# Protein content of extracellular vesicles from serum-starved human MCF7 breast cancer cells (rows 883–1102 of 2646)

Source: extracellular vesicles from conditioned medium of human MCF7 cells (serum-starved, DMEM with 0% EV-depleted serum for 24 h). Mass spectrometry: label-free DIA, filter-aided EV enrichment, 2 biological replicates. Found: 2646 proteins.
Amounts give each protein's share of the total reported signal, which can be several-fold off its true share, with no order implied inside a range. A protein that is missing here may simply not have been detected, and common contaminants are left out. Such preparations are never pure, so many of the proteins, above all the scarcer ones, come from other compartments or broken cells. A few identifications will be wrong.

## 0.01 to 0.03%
  ABCF1 ATP-binding cassette sub-family F member 1: usual location: cytoplasm and nucleus
  ABHD14B Putative protein-lysine deacylase ABHD14B: usual location: cytoplasm and nucleus
  ACACA Acetyl-CoA carboxylase 1: usual location: cytoplasm and cytosol
  ACBD3 Golgi resident protein GCP60: usual location: Golgi and mitochondrion
  ACIN1 Apoptotic chromatin condensation inducer in the nucleus: usual location: nucleus and nucleoplasm
  ADK Adenosine kinase: usual location: nucleus and cytoplasm
  ADSL Adenylosuccinate lyase
  AGO2 Protein argonaute-2: usual location: cytoplasm and p-body
  AHCYL1 S-adenosylhomocysteine hydrolase-like protein 1: usual location: endoplasmic reticulum and cytoplasm
  AIP AH receptor-interacting protein: usual location: cytoplasm
  AK3 GTP:AMP phosphotransferase AK3, mitochondrial: usual location: mitochondrion
  ALDH3A1 Aldehyde dehydrogenase, dimeric NADP-preferring: usual location: cytoplasm
  ALDH9A1 4-trimethylaminobutyraldehyde dehydrogenase: usual location: cytoplasm and cytosol
  ALOXE3 Hydroperoxide isomerase ALOXE3: usual location: cytoplasm
  ANXA11 Annexin A11: usual location: cytoplasm and melanosome
  ANXA4 Annexin A4: usual location: zymogen granule membrane
  AP1M1 AP-1 complex subunit mu-1: usual location: Golgi and cytoplasmic vesicle
  ARGLU1 Arginine and glutamate-rich protein 1: usual location: nucleus and chromosome
  ARHGDIB Rho GDP-dissociation inhibitor 2: usual location: cytoplasm and cytosol
  ARID1A AT-rich interactive domain-containing protein 1A: usual location: nucleus
  ASNS Asparagine synthetase [glutamine-hydrolyzing]
  ATP6V1D V-type proton ATPase subunit D: usual location: membrane and cytoplasmic vesicle
  ATXN2L Ataxin-2-like protein: usual location: membrane and cytoplasm
  BAG6 Large proline-rich protein BAG6: usual location: cytoplasm and cytosol
  BASP1 Brain acid soluble protein 1: usual location: cell membrane and cell projection
  BCLAF1 Bcl-2-associated transcription factor 1: usual location: cytoplasm and nucleus
  BPIFB1 BPI fold-containing family B member 1: usual location: secreted
  BZW1 eIF5-mimic protein 2
  C4A Complement C4-A: usual location: secreted and synapse
  CA3 Carbonic anhydrase 3: usual location: cytoplasm
  CAPRIN1 Caprin-1: usual location: cytoplasm and cytoplasmic ribonucleoprotein granule
  CARM1 Histone-arginine methyltransferase CARM1: usual location: nucleus and cytoplasm
  CCAR2 Cell cycle and apoptosis regulator protein 2: usual location: nucleus and cytoplasm
  CD55 Complement decay-accelerating factor: usual location: cell membrane and secreted
  CDK5RAP3 CDK5 regulatory subunit-associated protein 3: usual location: endoplasmic reticulum and cytoplasm
  CHLSN Protein cholesin: usual location: secreted
  CHMP1A Charged multivesicular body protein 1a: usual location: cytoplasm and endosome membrane
  CILP2 Cartilage intermediate layer protein 2: usual location: secreted and extracellular space
  CLDN3 Claudin-3: usual location: cell junction and tight junction
  CLIC4 Chloride intracellular channel protein 4: usual location: cytoplasm and cytoskeleton
  CMSS1 Protein CMSS1
  COPS3 COP9 signalosome complex subunit 3: usual location: cytoplasm and nucleus
  COPS4 COP9 signalosome complex subunit 4: usual location: cytoplasm and nucleus
  CP Ceruloplasmin: usual location: secreted
  CSNK2A2 Casein kinase II subunit alpha': usual location: nucleus and cytoplasm
  CTBP2 C-terminal-binding protein 2: usual location: nucleus and synapse
  CTNND1 Catenin delta-1: usual location: cell junction and adherens junction
  CXCL12 Stromal cell-derived factor 1: usual location: secreted
  CYRIB CYFIP-related Rac1 interactor B: usual location: membrane and mitochondrion
  DAG1 Dystroglycan 1: usual location: secreted and extracellular space
  DAZAP1 DAZ-associated protein 1: usual location: cytoplasm and nucleus
  DCAF7 DDB1- and CUL4-associated factor 7: usual location: cytoplasm and nucleus
  DCTN1 Dynactin subunit 1: usual location: cytoplasm and cytoskeleton
  DDX39A ATP-dependent RNA helicase DDX39A: usual location: nucleus and cytoplasm
  DIAPH1 Protein diaphanous homolog 1: usual location: cell membrane and cell projection
  DIP2B Disco-interacting protein 2 homolog B: usual location: cell projection and dendrite
  DRG1 Developmentally-regulated GTP-binding protein 1: usual location: nucleus and cytoplasm
  DTYMK Thymidylate kinase
  ECM1 Extracellular matrix protein 1: usual location: secreted and extracellular space
  EHD1 EH domain-containing protein 1: usual location: recycling endosome membrane and early endosome membrane
  EIF2B1 Translation initiation factor eIF2B subunit alpha: usual location: cytoplasm and cytosol
  EIF2B5 Translation initiation factor eIF2B subunit epsilon: usual location: cytoplasm and cytosol
  EIF4E Eukaryotic translation initiation factor 4E: usual location: cytoplasm and p-body
  ELOC Elongin-C: usual location: nucleus
  EPB41L2 Band 4.1-like protein 2: usual location: cytoplasm and cytoskeleton
  ERP29 Endoplasmic reticulum resident protein 29: usual location: endoplasmic reticulum and melanosome
  FAM83H Protein FAM83H: usual location: cytoplasm and cytoskeleton
  FAM98B Protein FAM98B: usual location: nucleus and cytoplasm
  FBL rRNA 2'-O-methyltransferase fibrillarin: usual location: nucleus and nucleolus
  FBXO22 F-box only protein 22: usual location: cytoplasm and nucleus
  FKBP5 Peptidyl-prolyl cis-trans isomerase FKBP5: usual location: cytoplasm and nucleus
  FUCA2 Plasma alpha-L-fucosidase: usual location: secreted
  GALK1 Galactokinase
  GAN Gigaxonin: usual location: cytoplasm and cytoskeleton
  GART Trifunctional purine biosynthetic protein adenosine-3
  GEMIN5 Gem-associated protein 5: usual location: nucleus and nucleoplasm
  GET3 ATPase GET3: usual location: cytoplasm and endoplasmic reticulum
  GFRA1 GDNF family receptor alpha-1: usual location: cell membrane and Golgi
  GMDS GDP-mannose 4,6 dehydratase
  GPI Glucose-6-phosphate isomerase: usual location: cytoplasm and secreted
  GPS1 COP9 signalosome complex subunit 1: usual location: cytoplasm and nucleus
  GSPT1 Eukaryotic peptide chain release factor GTP-binding subunit ERF3A
  H2AZ1/H2AZ2 Histone H2A.Z: usual location: nucleus and chromosome
  HDAC2 Histone deacetylase 2: usual location: nucleus and cytoplasm
  HGS Hepatocyte growth factor-regulated tyrosine kinase substrate: usual location: cytoplasm and early endosome membrane
  HINT1 Adenosine 5'-monophosphoramidase HINT1: usual location: cytoplasm and nucleus
  HIP1R Huntingtin-interacting protein 1-related protein: usual location: cytoplasm and perinuclear region
  HMGB2 High mobility group protein B2: usual location: nucleus and chromosome
  HNRNPA3 Heterogeneous nuclear ribonucleoprotein A3: usual location: nucleus
  HNRNPUL2 Heterogeneous nuclear ribonucleoprotein U-like protein 2: usual location: nucleus
  HS6ST1 Heparan-sulfate 6-O-sulfotransferase 1: usual location: membrane
  HSD17B4 Peroxisomal multifunctional enzyme type 2: usual location: peroxisome
  HSPE1 10 kDa heat shock protein, mitochondrial: usual location: mitochondrion
  INHBB Inhibin beta B chain: usual location: secreted
  INPP4B Inositol polyphosphate 4-phosphatase type II
  ISG15 Ubiquitin-like protein ISG15: usual location: cytoplasm and secreted
  ITGA3 Integrin alpha-3: usual location: cell membrane and cell projection
  KRT7 Keratin, type II cytoskeletal 7: usual location: cytoplasm
  LARP1 La-related protein 1: usual location: cytoplasm and cytoplasmic granule
  LARS1 Leucine--tRNA ligase, cytoplasmic: usual location: cytoplasm
  LMAN1 Protein ERGIC-53: usual location: endoplasmic reticulum and Golgi
  LMAN2 Vesicular integral-membrane protein VIP36: usual location: endoplasmic reticulum and Golgi
  LRRC47 Leucine-rich repeat-containing protein 47
  LTBP1 Latent-transforming growth factor beta-binding protein 1: usual location: secreted and extracellular space
  MAP2K2 Dual specificity mitogen-activated protein kinase kinase 2: usual location: cytoplasm and membrane
  MAT2B Methionine adenosyltransferase 2 subunit beta
  MDK Midkine: usual location: secreted
  MEPCE 7SK snRNA methylphosphate capping enzyme: usual location: nucleus
  METRNL Meteorin-like protein: usual location: secreted
  MFGE8 Lactadherin: usual location: membrane and secreted
  MOB1B/MOB1A MOB kinase activator 1B: usual location: cytoplasm and nucleus
  MOV10 Helicase MOV-10: usual location: cytoplasm and p-body
  MSH6 DNA mismatch repair protein Msh6: usual location: nucleus and chromosome
  MSMB Beta-microseminoprotein: usual location: secreted
  MVP Major vault protein: usual location: cytoplasm and nucleus
  MYG1 MYG1 exonuclease: usual location: nucleus and nucleoplasm
  MYL12B/MYL12A Myosin regulatory light chain 12B
  NAP1L4 Nucleosome assembly protein 1-like 4: usual location: nucleus and cytoplasm
  NCAM2 Neural cell adhesion molecule 2: usual location: cell membrane
  NOP10 H/ACA ribonucleoprotein complex subunit 3: usual location: nucleus and nucleolus
  NOP56 Nucleolar protein 56: usual location: nucleus and nucleolus
  NPLOC4 Nuclear protein localization protein 4 homolog: usual location: cytoplasm and cytosol
  NR2F1/NR2F2 COUP transcription factor 1: usual location: nucleus
  NRBP1 Nuclear receptor-binding protein: usual location: cytoplasm and cell cortex
  PACS1 Phosphofurin acidic cluster sorting protein 1: usual location: Golgi
  PACSIN3 Protein kinase C and casein kinase substrate in neurons protein 3: usual location: cytoplasm and cell membrane
  PCDHGB5 Protocadherin gamma-B5: usual location: cell membrane
  PDLIM7 PDZ and LIM domain protein 7: usual location: cytoplasm and cytoskeleton
  PHF5A PHD finger-like domain-containing protein 5A: usual location: nucleus
  PHGDH D-3-phosphoglycerate dehydrogenase
  PICALM Phosphatidylinositol-binding clathrin assembly protein: usual location: cell membrane and membrane
  PITPNB Phosphatidylinositol transfer protein beta isoform: usual location: Golgi and endoplasmic reticulum
  PLBD2 Putative phospholipase B-like 2: usual location: lysosome
  PLD3 5'-3' exonuclease PLD3: usual location: endoplasmic reticulum and lysosome
  PLS1 Plastin-1: usual location: cytoplasm and cell projection
  PMM2 Phosphomannomutase 2: usual location: cytoplasm
  POLR1C DNA-directed RNA polymerases I and III subunit RPAC1: usual location: nucleus and nucleolus
  PPIH Peptidyl-prolyl cis-trans isomerase H: usual location: nucleus and cytoplasm
  PRNP Major prion protein: usual location: cell membrane and Golgi
  PRPF6 Pre-mRNA-processing factor 6: usual location: nucleus and nucleoplasm
  PSMA3 Proteasome subunit alpha type-3: usual location: cytoplasm and nucleus
  PSMB1 Proteasome subunit beta type-1: usual location: cytoplasm and nucleus
  PSMB4 Proteasome subunit beta type-4: usual location: cytoplasm and nucleus
  PSMD12 26S proteasome non-ATPase regulatory subunit 12
  PSMD4 26S proteasome non-ATPase regulatory subunit 4
  PSPC1 Paraspeckle component 1: usual location: nucleus and nucleolus
  PTBP3 Polypyrimidine tract-binding protein 3
  PURA Transcriptional activator protein Pur-alpha: usual location: nucleus
  PUS7 Pseudouridylate synthase 7 homolog: usual location: nucleus
  RAB10 Ras-related protein Rab-10: usual location: cytoplasmic vesicle membrane and Golgi
  RAB25 Ras-related protein Rab-25: usual location: cell membrane and cytoplasmic vesicle
  RAB2A Ras-related protein Rab-2A: usual location: endoplasmic reticulum and melanosome
  RAB6A Ras-related protein Rab-6A: usual location: Golgi and cytoplasmic vesicle
  RACGAP1 Rac GTPase-activating protein 1: usual location: nucleus and cytoplasm
  RAD50 DNA repair protein RAD50: usual location: nucleus and chromosome
  RNASE3 Eosinophil cationic protein: usual location: secreted
  RPP30 Ribonuclease P protein subunit p30: usual location: nucleus and nucleolus
  RPRD1B Regulation of nuclear pre-mRNA domain-containing protein 1B: usual location: nucleus
  RPS24 Small ribosomal subunit protein eS24: usual location: cytoplasm and nucleus
  RRM2B Ribonucleoside-diphosphate reductase subunit M2 B: usual location: cytoplasm and nucleus
  S100A12 Protein S100-A12: usual location: secreted and cytoplasm
  SART1 U4/U6.U5 tri-snRNP-associated protein 1: usual location: nucleus
  SART3 Spliceosome associated factor 3, U4/U6 recycling protein: usual location: nucleus and nucleoplasm
  SCFD1 Sec1 family domain-containing protein 1: usual location: cytoplasm and endoplasmic reticulum
  SCGB2A1 Mammaglobin-B: usual location: secreted
  SCUBE2 Signal peptide, CUB and EGF-like domain-containing protein 2: usual location: secreted and cell surface
  SDCBP Syntenin-1: usual location: cell junction and focal adhesion
  SDR9C7 Short-chain dehydrogenase/reductase family 9C member 7: usual location: cytoplasm
  SDSL Serine dehydratase-like
  SEC22B Vesicle-trafficking protein SEC22b: usual location: endoplasmic reticulum and Golgi
  SEC23B Protein transport protein Sec23B: usual location: cytoplasmic vesicle and copii-coated vesicle membrane
  SEMG1 Semenogelin-1: usual location: secreted
  SEPHS1 Selenide, water dikinase 1: usual location: cell membrane and nucleus
  SERPINB6 Serpin B6: usual location: cytoplasm
  SH3GL1 Endophilin-A2: usual location: cytoplasm and early endosome membrane
  SH3GLB2 Endophilin-B2: usual location: cytoplasm
  SKIC8 Superkiller complex protein 8: usual location: nucleus and cytoplasm
  SKP1 S-phase kinase-associated protein 1
  SLC19A1 Reduced folate transporter: usual location: cell membrane and apical cell membrane
  SLC25A5 ADP/ATP translocase 2: usual location: mitochondrion and membrane
  SLC2A1 Solute carrier family 2, facilitated glucose transporter member 1: usual location: cell membrane and melanosome
  SMARCA4 SWI/SNF-related matrix-associated actin-dependent regulator of chromatin subfamily A member 4: usual location: nucleus
  SMARCD2 SWI/SNF-related matrix-associated actin-dependent regulator of chromatin subfamily D member 2: usual location: nucleus
  SMC2 Structural maintenance of chromosomes protein 2: usual location: nucleus and cytoplasm
  SMC4 Structural maintenance of chromosomes protein 4: usual location: nucleus and cytoplasm
  SNRPE Small nuclear ribonucleoprotein E: usual location: cytoplasm and cytosol
  SNRPGP15/SNRPG Putative small nuclear ribonucleoprotein G-like protein 15: usual location: nucleus
  SNX2 Sorting nexin-2: usual location: early endosome membrane and cell projection
  SRP72 Signal recognition particle subunit SRP72: usual location: cytoplasm and endoplasmic reticulum
  SRRM2 Serine/arginine repetitive matrix protein 2: usual location: nucleus
  ST13/ST13P4 Hsc70-interacting protein: usual location: cytoplasm
  STC1 Stanniocalcin-1: usual location: secreted
  SUGT1 Protein SGT1 homolog: usual location: cytoplasm and nucleus
  SYPL1 Synaptophysin-like protein 1: usual location: cytoplasmic vesicle membrane and melanosome
  TARDBP TAR DNA-binding protein 43: usual location: nucleus and cytoplasm
  THOC2 THO complex subunit 2: usual location: nucleus and cytoplasm
  THRAP3 Thyroid hormone receptor-associated protein 3: usual location: nucleus and nucleoplasm
  THSD4 Thrombospondin type-1 domain-containing protein 4: usual location: secreted and extracellular space
  TIPRL TIP41-like protein: usual location: cytoplasm
  TM9SF2 Transmembrane 9 superfamily member 2: usual location: endosome membrane and Golgi
  TMPO Lamina-associated polypeptide 2, isoform alpha: usual location: nucleus and chromosome
  TOM1L2 TOM1-like protein 2
  TPD52L1 Tumor protein D53
  TPD52L2 Tumor protein D54
  TSN Translin: usual location: cytoplasm and nucleus
  UBE2I SUMO-conjugating enzyme UBC9: usual location: nucleus and cytoplasm
  UBE2K Ubiquitin-conjugating enzyme E2 K: usual location: cytoplasm
  UGGT1 UDP-glucose:glycoprotein glucosyltransferase 1: usual location: endoplasmic reticulum
  USP10 Ubiquitin carboxyl-terminal hydrolase 10: usual location: cytoplasm and nucleus
  USP39 Ubiquitin carboxyl-terminal hydrolase 39: usual location: nucleus
  VPS36 Vacuolar protein-sorting-associated protein 36: usual location: cytoplasm and endosome
  VPS4A Vacuolar protein sorting-associated protein 4A: usual location: late endosome membrane and midbody
  WDR12 Ribosome biogenesis protein WDR12: usual location: nucleus and nucleolus
  WDR5 WD repeat-containing protein 5: usual location: nucleus
  XPOT Exportin-T: usual location: nucleus and cytoplasm
  YARS1 Tyrosine--tRNA ligase, cytoplasmic: usual location: cytoplasm and nucleus
  YBX1 Y-box-binding protein 1: usual location: cytoplasm and nucleus
  YKT6 Synaptobrevin homolog YKT6: usual location: cytoplasm and cytosol
  YTHDF3 YTH domain-containing family protein 3: usual location: cytoplasm and cytosol
  ZNF706 Zinc finger protein 706: usual location: cytoplasm and nucleus